Title: A0A287DVR8 (S10_plectin domain-containing protein) in Hordeum vulgare

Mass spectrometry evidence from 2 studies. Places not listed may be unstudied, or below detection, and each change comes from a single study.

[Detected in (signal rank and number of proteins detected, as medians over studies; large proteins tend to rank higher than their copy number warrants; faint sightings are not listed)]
• root [#700 of 1900 (1 study)]
• shoot [#950 of 1800 (1 study)]
• root tip [#1500 of 3900 (1 study)]

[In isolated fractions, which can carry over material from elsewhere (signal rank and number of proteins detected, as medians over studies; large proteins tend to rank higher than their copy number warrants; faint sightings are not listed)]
• root tip, chromosome-depleted fraction [#680 of 4200 (1 study)]